## Equus caballus NRDC nardilysin (N-arginine dibasic convertase)

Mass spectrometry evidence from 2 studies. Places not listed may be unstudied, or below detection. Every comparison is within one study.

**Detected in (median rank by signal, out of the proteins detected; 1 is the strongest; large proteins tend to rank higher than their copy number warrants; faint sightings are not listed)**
• left atrium  rank 1600 of 2500 (1 study)
• right atrium  rank 2800 of 4800 (1 study)
• right ventricle  rank 2900 of 4600 (1 study)